## VIT_01s0146g00310 Pyruvate dehydrogenase E1 component subunit beta, Vitis vinifera

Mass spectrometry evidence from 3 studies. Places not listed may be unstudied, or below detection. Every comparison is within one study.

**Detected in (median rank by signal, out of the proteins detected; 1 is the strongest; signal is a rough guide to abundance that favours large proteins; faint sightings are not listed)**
leaf petiole (Vitis vinifera with Grapevine red blotch virus) — rank 200 of 4000 (1 study)
leaf petiole — rank 240 of 3900 (1 study)
berry skin (Vitis vinifera with Vitis labrusca) — rank 110 of 820 (1 study)
berry skin — rank 130 of 1000 (1 study)
berry skin (Vitis vinifera with Vitis berlandieri with Vitis riparia) — rank 140 of 1000 (1 study)
leaf (Vitis vinifera with Grapevine red blotch virus) — rank 250 of 3000 (1 study)
leaf — rank 260 of 2900 (1 study)
berry mesocarp — rank 180 of 1400 (1 study)
young leaf — rank 310 of 2400 (1 study)
young leaf (Vitis vinifera with Grapevine red blotch virus) — rank 310 of 2400 (1 study)

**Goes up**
berry mesocarp of Niagara Rosada grapevine | veraison vs pre-veraison | 1.6x (n=3)
berry mesocarp of Niagara Rosada grapevine | post-veraison vs pre-veraison | 2.2x (n=3)